Cc2d1b – Coiled-coil and C2 domain-containing protein 1B in Mus musculus

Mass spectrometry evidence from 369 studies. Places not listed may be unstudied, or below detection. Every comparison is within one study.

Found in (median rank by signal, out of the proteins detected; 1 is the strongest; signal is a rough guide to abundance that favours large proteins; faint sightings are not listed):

• adipose tissue | #280 of 6500 (1 study)
• induced regulatory T cells | #410 of 3800 (1 study)
• alveolar macrophages | #470 of 4000 (1 study)
• activated CD4+ T cells | #520 of 4600 (2 studies, 490 to 550)
• B16-F10 cells | #740 of 7400 (1 study)
• cortical astrocytes | #720 of 6500 (1 study)
• N9 microglia | #940 of 6300 (1 study)
• dorsal root ganglion | #1100 of 7900 (3 studies, 920 to 1100)
• late 2-cell embryo | #890 of 5200 (2 studies, 840 to 940)
• MH22a cells | #1000 of 6300 (1 study)
• MII oocytes | #950 of 5200 (2 studies, 910 to 1000)
• late 1-cell embryo | #950 of 5200 (2 studies, 850 to 1100)
• lymph node T cells | #1200 of 7000 (1 study)
• naive CD4+ T cells | #940 of 3800 (3 studies, 400 to 1700)
• mast cells | #1300 of 6600 (1 study)
• B cells | #1200 of 6000 (3 studies, 850 to 1400)
• intestinal crypts | #1000 of 4100 (1 study)
• naive CD8+ T cells | #1200 of 4700 (2 studies, 1000 to 1300)
• spinal cord macrophages | #1600 of 8400 (1 study)
• NSC-34 cells | #1400 of 6300 (1 study)
• dorsal root ganglion macrophages | #780 of 1900 (1 study)
• γδT17 cells | #1400 of 6100 (1 study)
• pancreas | #1500 of 7000 (3 studies, 920 to 3300)
• mini-oocytes | #1500 of 6000 (1 study)
• oocytes | #1000 of 2800 (6 studies, 350 to 1700)
• spleen B cells | #1500 of 5900 (2 studies, 1400 to 1600)
• podocytes | #1700 of 7400 (1 study)
• cytotoxic T cells | #1700 of 6600 (5 studies, 1400 to 1900)
• fibroblasts | #1900 of 7900 (1 study)
• bone marrow-derived macrophages | #1600 of 6100 (9 studies, middle half 1500 to 2000)
• CD4+ T cells | #1800 of 7100 (7 studies, 1100 to 2200)
• sciatic nerve | #1600 of 5500 (6 studies, 1000 to 2300)
• primary neurons | #2000 of 9200 (1 study)
• B16 cells | #1600 of 5600 (1 study)
• MIN6 cells | #1900 of 8300 (1 study)
• natural killer cells | #1500 of 4600 (1 study)
• spleen T cells | #1300 of 3300 (1 study)
• T-cell blasts | #1400 of 4100 (1 study)
• reticulocytes | #1100 of 2500 (1 study)
• T cells | #1700 of 6100 (3 studies, 940 to 2200)
• CD8+ T cells | #1800 of 6600 (13 studies, middle half 1400 to 2300)
• gonadal adipose tissue | #1800 of 6400 (1 study)
• activated B cells | #2000 of 7800 (2 studies, 1700 to 2300)
• Ba/F3 cells | #1700 of 5300 (2 studies, 1200 to 2200)
• peritoneal exudate cells | #1600 of 4700 (1 study)
• blood basophils | #1400 of 3700 (1 study)
• pluripotent stem cells | #2000 of 7000 (1 study)
• MutuDC cells | #1900 of 6400 (1 study)
• large intestine | #2000 of 7300 (1 study)
• thymus | #2100 of 7800 (3 studies, 1800 to 2400)
• peritoneal mast cells | #1600 of 4700 (1 study)
• preMegE bone marrow progenitors | #1600 of 4200 (1 study)
• paw skin | #2100 of 6900 (2 studies, 1300 to 2800)
• peripheral nerve | #1300 of 2900 (1 study)
• embryo | #1800 of 5400 (2 studies, 990 to 2700)
• synovial fluid cells | #1400 of 3100 (1 study)
• bone marrow neutrophils | #1600 of 3800 (2 studies, 1400 to 1800)
• intestinal organoids | #1900 of 5300 (2 studies, 750 to 3000)
• bone marrow pro/pre-B cells | #1700 of 4200 (1 study)
• ML-1 cells | #2100 of 7000 (1 study)
• Hoxb8-derived macrophages | #1700 of 4300 (1 study)
• activated splenocytes | #1800 of 5000 (1 study)
• NIH-3T3 cells | #1800 of 4900 (7 studies, 1500 to 3900)
• BMA3.1A7 cells | #2000 of 5500 (1 study)
• spleen | #2100 of 6600 (11 studies, middle half 1800 to 3300)
• blood progenitor cells | #2400 of 8300 (1 study)
• preCFU-E bone marrow progenitors | #1800 of 4400 (1 study)
• preosteoclasts | #2000 of 5600 (1 study)
• bone marrow | #2400 of 7600 (2 studies, 1900 to 2900)
• lung | #2200 of 6000 (16 studies, middle half 1800 to 2900)
• spermatogonia | #2100 of 5900 (2 studies, 1700 to 2600)
• embryo head | #2400 of 7400 (1 study)
• bone marrow monocytes | #1800 of 4100 (1 study)
• Th2 cells | #2400 of 7200 (2 studies, 2300 to 2400)
• muscle | #1700 of 3500 (2 studies, 1300 to 2100)
• cultured microglia | #2400 of 7000 (1 study)
• AML cells | #2100 of 5600 (1 study)
• round spermatids | #2200 of 6100 (2 studies, 1800 to 2700)
• full-grown oocytes | #1600 of 3200 (2 studies, 1500 to 1800)
• RAW264.7 cells | #2100 of 5100 (4 studies, 990 to 2400)
• 1-cell embryo | #1500 of 2500 (1 study)
• cancer-associated fibroblasts | #2200 of 5500 (1 study)
• liver sinusoidal endothelial cells | #2400 of 6500 (1 study)
• marginal zone B cells | #2100 of 4900 (1 study)
• immortalized bone marrow-derived macrophages | #2000 of 4400 (5 studies, 1400 to 3000)
• splenic marginal zone B cells | #2100 of 4900 (1 study)
• lung neutrophils | #1900 of 4000 (2 studies, 1700 to 2000)
• thalamus | #2800 of 8800 (1 study)
• lung tumor | #2300 of 5500 (1 study)
• Hepa 1-6 cells | #2700 of 7800 (1 study)
• thoracic aorta | #2700 of 7900 (1 study)
• glomeruli | #3000 of 9700 (1 study)
• iKras PDAC cells | #2200 of 5100 (1 study)
• mammary tumor cells | #1600 of 2700 (1 study)
• splenic red pulp macrophages | #2500 of 6400 (1 study)
• nucleus pulposus | #2000 of 4300 (1 study)
• forebrain | #2700 of 7600 (1 study)
• pancreatic islets | #2600 of 7200 (4 studies, 2300 to 2900)
• colon epithelial cells | #2400 of 5800 (4 studies, 1900 to 3200)
• small intestine | #2300 of 5200 (1 study)
• spermatocytes | #2700 of 7000 (1 study)
• striatum | #2800 of 7800 (3 studies, 2100 to 3400)
• embryonic stem cells | #2300 of 5100 (22 studies, middle half 2000 to 2900)
• lens fiber cells | #1500 of 2300 (1 study)
• leukemia stem cells | #2500 of 6100 (2 studies, 2200 to 2900)
• tenocytes | #2500 of 6200 (1 study)
• 2-cell embryo | #1500 of 2200 (1 study)
• C2C12 cells | #2500 of 6100 (2 studies, 2100 to 3000)
• testis | #2600 of 6600 (6 studies, 1700 to 5400)
• E0771 cells | #2500 of 6000 (1 study)
• heart left ventricle | #2400 of 5100 (2 studies, 2300 to 2400)
• cortical thymic epithelial cells | #1800 of 2900 (1 study)
• blastocyst | #2200 of 4400 (3 studies, 1900 to 2700)
• visceral adipose tissue | #2700 of 6300 (2 studies, 1700 to 3600)
• cortical neurons | #2800 of 7000 (2 studies, 2300 to 3400)
• microglia | #2600 of 6100 (8 studies, middle half 2300 to 3100)
• brown adipose tissue | #2700 of 6300 (2 studies, 1400 to 3900)
• femur | #2700 of 6200 (1 study)
• brain | #2800 of 6600 (13 studies, middle half 2600 to 3500)
• reprogrammed hepatocytes | #2100 of 3800 (1 study)
• colon | #3000 of 7500 (5 studies, 380 to 6100)
• pericytes | #2500 of 5000 (1 study)
• midbrain | #2500 of 5100 (1 study)
• bone marrow-derived dendritic cells | #2000 of 3200 (1 study)
• subcutaneous white adipose tissue | #2800 of 6100 (3 studies, 1800 to 3600)
• BV-2 cells | #2800 of 6200 (3 studies, 2300 to 3500)
• peritoneal macrophages | #3000 of 6800 (1 study)
• pelvis | #2800 of 6100 (1 study)
• LLC cells | #2700 of 5500 (1 study)
• macrophages | #2700 of 5500 (2 studies, 2200 to 3200)
• kidney glomerulus | #3400 of 8800 (1 study)
• forearm bone | #2900 of 6400 (1 study)
• blood myeloid cells | #2900 of 6000 (1 study)
• skin fibroblasts | #2700 of 5400 (1 study)
• immortalized macrophages | #2600 of 4900 (1 study)
• retinal progenitor cells | #2500 of 4700 (1 study)
• hematopoietic progenitor cells | #3000 of 6600 (1 study)
• embryonic fibroblasts | #3000 of 6500 (17 studies, middle half 2400 to 3800)
• sublingual gland | #2300 of 3900 (1 study)
• heart | #2500 of 4600 (9 studies, middle half 2200 to 2700)
• lineage-negative bone marrow cells | #2400 of 4000 (1 study)
• IMG microglial cells | #3300 of 7700 (2 studies, 3300 to 3400)
• LM3 cells | #2900 of 5800 (1 study)
• diaphragm | #3000 of 6100 (1 study)
• skeletal muscle | #2700 of 5100 (4 studies, 1500 to 3900)
• Th17 cells | #2600 of 4600 (2 studies, 2000 to 3200)
• calvarial osteoblasts | #2700 of 4800 (1 study)
• gastruloids | #2700 of 5000 (1 study)
• alveolar type 2 cells | #2400 of 3700 (1 study)
• J774A.1 cells | #3000 of 5900 (1 study)
• epididymal white adipose tissue | #2900 of 5500 (4 studies, 1900 to 3500)
• jejunum | #3300 of 6700 (2 studies, 2500 to 4000)
• subcutaneous adipose tissue | #3200 of 6200 (2 studies, 2400 to 3900)
• neuroblastoma tumor | #3600 of 8200 (2 studies, 3400 to 3800)
• CGR8 cells | #3200 of 6000 (1 study)
• stomach | #3600 of 7700 (3 studies, 1900 to 4300)
• Paneth cells (Mus musculus with Salmonella enterica) | #2800 of 4600 (1 study)
• Hoxb8-derived neutrophils | #2600 of 3900 (1 study)
• soleus muscle | #2900 of 4800 (3 studies, 2800 to 3100)
• Hoxb8 progenitor cells | #2900 of 4800 (1 study)
• pancreatic cancer organoids | #3000 of 5100 (1 study)
• colon epithelium (Mus musculus with Citrobacter rodentium) | #3300 of 6300 (1 study)
• intestine | #3700 of 7800 (2 studies, 2700 to 4700)
• lung fibroblasts | #3600 of 7100 (1 study)
• submandibular gland | #2600 of 3900 (1 study)
• anterior presomitic mesoderm | #3700 of 7500 (1 study)
• glomerulus | #3400 of 6300 (3 studies, 3000 to 3800)
• kidney | #3400 of 6000 (11 studies, middle half 2800 to 3800)
• ovary | #3600 of 6900 (2 studies, 3100 to 4100)
• mIMCD3 cells | #3200 of 5400 (1 study)
• spinal cord stem cell cultures | #3100 of 4900 (1 study)
• Paneth cells | #3000 of 4600 (1 study)
• muscle stem cells | #3700 of 6900 (1 study)
• gonadal white adipocytes | #3900 of 7600 (1 study)
• head | #3400 of 5800 (1 study)
• proximal colon | #3500 of 5900 (1 study)
• gastric epithelial cells | #3000 of 4400 (1 study)
• distal colon | #3500 of 6000 (1 study)
• sperm | #3100 of 4600 (2 studies, 2800 to 3400)
• spinal cord neural stem cells | #3400 of 5400 (1 study)
• retina | #4000 of 7500 (2 studies, 3200 to 4900)
• hypothalamus | #3700 of 6300 (2 studies, 3600 to 3800)
• posterior presomitic mesoderm | #4000 of 7400 (1 study)
• cerebral cortex | #3900 of 6700 (4 studies, 3800 to 4000)
• hippocampus | #3500 of 5400 (4 studies, 3300 to 3600)
• right atrium | #3500 of 5500 (2 studies, 3300 to 3700)
• liver | #3900 of 6800 (18 studies, middle half 3500 to 4500)
• pancreatic cancer cells | #4000 of 7100 (1 study)
• colon (Mus musculus with Citrobacter rodentium) | #3300 of 4700 (1 study)
• hepatoma cells | #4500 of 8600 (1 study)
• kidney tubules | #3800 of 6100 (2 studies, 3600 to 4000)
• ileum | #3800 of 6100 (1 study)
• pancreatic epithelial cells | #3600 of 5400 (1 study)
• prefrontal cortex | #3900 of 6300 (2 studies, 3500 to 4300)
• somites | #4300 of 7500 (1 study)
• left atrium | #3600 of 5300 (2 studies, 3500 to 3800)
• bone marrow inflammatory monocytes | #4100 of 6700 (1 study)
• astrocytes | #4200 of 6800 (2 studies, 3600 to 4800)
• cerebellum | #3800 of 5500 (1 study)
• small cell lung cancer cells | #4000 of 5700 (1 study)
• mammary xenograft tumor (Homo sapiens with Mus musculus) | #5200 of 8300 (1 study)

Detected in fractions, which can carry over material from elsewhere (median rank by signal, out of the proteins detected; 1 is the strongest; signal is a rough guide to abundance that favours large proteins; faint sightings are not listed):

• MH-S cells, extracellular vesicles | #320 of 4300 (1 study)
• brain and spinal cord, myelin | #800 of 4400 (1 study)
• T-cell blasts, T-cell immunological synaptosomes | #800 of 3300 (1 study)
• T-cell blasts, exosomes | #870 of 3500 (1 study)
• embryonic stem cells, nucleus | #880 of 3100 (1 study)
• dermal microvascular endothelial cells, extracellular vesicles | #950 of 3300 (1 study)
• embryonic stem cells, chromatin | #1700 of 7900 (1 study)
• bone marrow, cytoplasm | #1700 of 7300 (1 study)

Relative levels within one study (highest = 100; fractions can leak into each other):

• late 2-cell embryo 100, 4-cell embryo 99, late 1-cell embryo 95, MII oocytes 92, down to blastocyst 42
• BV-2 cells 100, cultured microglia 91, microglia 46
• subcutaneous white adipose tissue 100, gonadal adipose tissue 98, skeletal muscle 96, stomach 94, down to heart 45
• dorsal spinal cord 100, dorsal root ganglion 96, paw skin 63, sciatic nerve 49
• fractions of 4T1 cells: small extracellular vesicles 100, motile vesicles 39, large extracellular vesicles 28, blebbisomes 18, down to 2800 g pellet 13

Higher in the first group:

• Clpp knockout vs control, both with non-targeting siRNA, in immortalized mouse embryonic fibroblasts: 1.9x (n=3)
• Lonp1 siRNA knockdown (48 h) vs non-targeting siRNA, in immortalized mouse embryonic fibroblasts: 1.6x (n=3)
• Clpp knockout plus Lonp1 knockdown vs control, in immortalized mouse embryonic fibroblasts: 2.8x (n=3)
• 4 weeks high-fat diet then 4 weeks chow vs 8 weeks regular chow, in epididymal visceral white adipose tissue of mice: 1.8x (n=5)
• hepatocyte-specific HyD-LIR-Venus expression (Alb-Cre) vs HyD-LIR flox/flox control without Cre, in livers of 5-week-old HyD-LIR flox/flox mice: 3x
• CCl4 vs olive oil control, in liver of male C57BL/6 mice: 1.4x (n=3)
• hepatocyte Tsc1 knockout with RagA GTP vs wild type, in livers of adult female mice after 24 h fasting: 1.4x (n=4)
• hepatocyte-specific Atg7 knockout vs control, in cytoplasmic fraction of livers from 3-month-old C57BL/6 mice: 9.8x
• hepatocyte Atg7 knockout with p62 S351A vs control, in cytoplasmic fraction of livers from 3-month-old C57BL/6 mice: 5.4x
• hepatocyte Atg7 knockout with p62 T352A vs control, in cytoplasmic fraction of livers from 3-month-old C57BL/6 mice: 6.3x
• 4F mini-oocytes (day 21) vs in vivo fully grown oocytes, in oocyte-like cells (mini-oocytes) induced in culture from mouse embryonic stem cells vs fully grown oocytes collected from ovaries of mice: 1.6x (n=3)
• 8F mini-oocytes (day 21) vs in vivo fully grown oocytes, in oocyte-like cells (mini-oocytes) induced in culture from mouse embryonic stem cells vs fully grown oocytes collected from ovaries of mice: 1.7x (n=3)
• Mettl9 knockout vs wild type, in neural stem cells differentiated in culture from mouse E14 embryonic stem cells: 1.6x (n=3)
• postnatal day 5 vs day 2, in oocytes isolated from mouse ovaries: 2.5x (n=6)

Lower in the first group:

• TLR9 ligand added vs none, in wild-type B cells stimulated with anti-IgM and anti-CD40, in splenic CD23+ B cells from mice, purified and stimulated in vitro: 1.4x (n=4)
• TLR9 ligand added vs none, in Rock1 knockout B cells stimulated with anti-IgM and anti-CD40, in splenic CD23+ B cells from mice, purified and stimulated in vitro: 1.4x (n=4)
• blastocyst vs full-grown oocyte, in blastocysts from C57BL/6J female x PWK/PhJ male mice, cultured in vitro from 8-cell embryos vs full-grown oocytes of C57BL/6J female mice: 3.2x (n=2)
• CD3/CD28 activation for 24 h vs non-stimulated, empty vector, in primary CD4+ T cells from mice transduced with an empty vector: 1.5x (n=4)
• CD3/CD28 activation for 48 h vs non-stimulated, empty vector, in primary CD4+ T cells from mice transduced with an empty vector: 2.1x (n=4)
• ZNG1 mutant vs wild type, both with Beng50, in cultured mouse cells with mutant ZNG1 vs cultured mouse cells with wild-type ZNG1: 1.8x (n=4)
• CYLD-deficient vs wild-type, day 3 of reprogramming, in mouse embryonic fibroblasts and early iPSC colonies during reprogramming with Yamanaka factors: 1.7x (n=3)
• CYLD-deficient vs wild-type, day 4 of reprogramming, in mouse embryonic fibroblasts and early iPSC colonies during reprogramming with Yamanaka factors: 1.7x (n=3)
• 120 h vs 0 h, in mouse embryonic stem cell-derived gastruloids: 1.5x (n=3)
• differentiated enterocyte-like state (Wnt inhibition with IWP-2) vs crypt-like state (Wnt stimulation with CHIR99021), in mini-gut organoids grown from mouse Lgr5+ intestinal stem cells in Matrigel: 1.5x (n=3)
• differentiated (Wnt inhibition, IWP-2) vs crypt-like (Wnt stimulation, CHIR99021), in mini-gut organoids grown in Matrigel from mouse Lgr5+ intestinal stem cells: 1.5x (n=3)
• NPLC0393 vs no NPLC0393, both with CCl4, in liver of male C57BL/6 mice: 1.4x (n=3)
• osmotic stress (sucrose 450 mosm/L, 24 h) vs control medium, both Bpgm knockdown, in mouse embryonic fibroblast (MEF) cells: 1.7x (n=5)
• E15.5 vs E14, in neocortex lysate of CD-1 mice: 1.7x (n=3)
• valinomycin vs vehicle, in mouse NIH-3T3 fibroblasts: 1.9x (n=3)

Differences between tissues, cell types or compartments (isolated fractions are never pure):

• MoVes vs small EVs, in extracellular vesicles from mouse 4T1 breast cancer cells: 2.3x lower (n=3)
• lung vs liver, ZT7, in Mus musculus nuclear extract: 2.6x higher (n=3)
• lung vs liver, ZT10, in Mus musculus nuclear extract: 2.7x higher (n=3)
• TIS vs parental cell lysate, in Mus musculus T-cell blasts: 2.7x higher (n=3)
• exosomes vs parental cell lysate, in Mus musculus T-cell blasts: 2.7x higher (n=3)
• TIS vs parental cell lysate, in Mus musculus T-cell blasts: 3.1x higher (n=3)
• exosomes vs parental cell lysate, in Mus musculus T-cell blasts: 3.2x higher (n=3)

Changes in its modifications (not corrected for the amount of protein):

• S455 phosphorylation (Q8BRN9): ruxolitinib and EPO vs EPO alone, wild-type JAK2, in mouse Ba/F3 pro-B cells expressing JAK2: 3.1x lower (n=4)
• S455 phosphorylation (Q8BRN9): 4OHT induction of cRAF-ErT2 (2 h) vs non-induced, both with DMSO, in Erk1-knockout, Erk2-null mouse embryonic stem cells expressing analogue-sensitive Erk2 Q103A and inducible cRAF-ErT2: 5.3x higher (n=3)
• S455 phosphorylation (Q8BRN9): 1-NM-PP1 vs DMSO pretreatment, both with 4OHT induction, in Erk1-knockout, Erk2-null mouse embryonic stem cells expressing analogue-sensitive Erk2 Q103A and inducible cRAF-ErT2: 3.6x lower (n=3)
• S455 phosphorylation (Q8BRN9): enalapril and metoprolol vs saline, in sham-operated mice, in left ventricle tissue of adult mice: 2.6x lower (n=6)
• S455 phosphorylation (Q8BRN9): long-acting glucagon analogue vs vehicle, chow diet, in liver of mice: 2.9x higher (n=4)
• S455 phosphorylation (Q8BRN9): compound 258 (2 h) vs vehicle (2 h), in muscle bundles of mice: 14x higher (n=5)
• S455 phosphorylation (Q8BRN9): compound 258 (30 min) vs vehicle (30 min), in muscle bundles of mice: 13x higher (n=5)
• S455 phosphorylation (Q8BRN9): day 3 vs day 1 after plating, Erk1 R84S, in mouse NIH3T3 cell clones stably expressing human Erk1: 2.3x higher (n=3)
• S484 phosphorylation (Q8BRN9): insulin (100 nM, 10 min) vs no insulin, in control cells, in mouse 3T3-L1 adipocytes differentiated in culture: 2.9x lower (n=6)
• S484 phosphorylation (Q8BRN9): TNF vs untreated, both insulin-stimulated, in mouse 3T3-L1 adipocytes differentiated in culture: 3x higher (n=4)
• S520 phosphorylation (Q8BRN9): day 3 vs day 1 after plating, wild-type Erk1, in mouse NIH3T3 cell clones stably expressing human Erk1: 3x lower (n=3)
• S520 phosphorylation (Q8BRN9): day 3 vs day 1 after plating, Erk1 R84H, in mouse NIH3T3 cell clones stably expressing human Erk1: 2.6x lower (n=3)